# Lipid differences between hippocampus and cerebral cortex in aged mice

Hippocampus and cerebral cortex, two closely related forebrain regions, were dissected from saline-perfused 92-week-old male and female C57BL/6N mice. Their lipid extracts were compared by reversed-phase LC-MS in positive ion mode.

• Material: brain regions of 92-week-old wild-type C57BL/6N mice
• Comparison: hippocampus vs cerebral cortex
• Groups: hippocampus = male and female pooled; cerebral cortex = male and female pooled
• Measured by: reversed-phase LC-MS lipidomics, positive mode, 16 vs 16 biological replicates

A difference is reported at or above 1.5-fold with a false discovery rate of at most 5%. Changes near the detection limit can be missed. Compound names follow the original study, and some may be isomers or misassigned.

Of 667 compounds compared, 20 were higher and 14 lower in “hippocampus” than in “cerebral cortex”.

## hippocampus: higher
• TG 58:4; 4.6×, 14/16 agree
• TG 18:1_18:2_22:0; 3.2×, 15/16 agree
• TG 17:0_18:1_18:1; 2.5×, 14/16 agree
• TG 18:0_18:1_20:3; 2.2×, 15/16 agree
• TG 16:0_18:1_22:5; 2×, 15/16 agree
• TG 18:1_18:1_22:0; 2×, 15/16 agree
• SM 18:2;O2/20:0; 2×, 14/16 agree
• PC 44:8; 1.9×, 16/16 agree
• TG 18:0_18:1_18:1; 1.9×, 16/16 agree
• PC 36:5; 1.8×, 16/16 agree
• PC 41:3; 1.8×, 15/16 agree
• Cer 34:1;O2; 1.8×, 13/16 agree
• TG 16:0_18:1_22:4; 1.7×, 14/16 agree
• PE 36:5; 1.7×, 16/16 agree
• PC P-36:5 or PC O-36:6; 1.7×, 15/16 agree
• TG 18:0_18:1_18:2; 1.6×, 16/16 agree
• TG 56:5; 1.6×, 16/16 agree
• TG 18:0_18:0_20:4; 1.5×, 15/16 agree
• TG 18:0_18:1_20:4; 1.5×, 16/16 agree
• SM 18:1;O2/16:0; 1.5×, 16/16 agree

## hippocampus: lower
• PC 46:7; 3.2×, 16/16 agree
• Cer 20:1;O2/24:1; 2.6×, 16/16 agree
• Sphinganine 20:0; 2.5×, 16/16 agree
• PC 41:7; 2.3×, 16/16 agree
• Cer 18:1;O2/24:3; 2.2×, 13/16 agree
• PC 37:3; 2.2×, 14/16 agree
• SM 44:2;O2; 2.1×, 16/16 agree
• Sphingosine 20:1; 2×, 15/16 agree
• PC 44:7; 1.9×, 16/16 agree
• PI 38:6; 1.8×, 16/16 agree
• PC 15:0_18:2; 1.6×, 15/16 agree
• PI 40:6; 1.6×, 16/16 agree
• PC 35:3; 1.5×, 13/16 agree
• PC 42:7; 1.5×, 16/16 agree

The two regions are similar, and most of the differences are modest. Several triacylglycerols, such as TG 58:4 and TG 18:1_18:2_22:0, are higher in the hippocampus. Some long-chain sphingoid bases and ceramides, including Sphinganine 20:0 and Cer 20:1;O2/24:1, are lower there.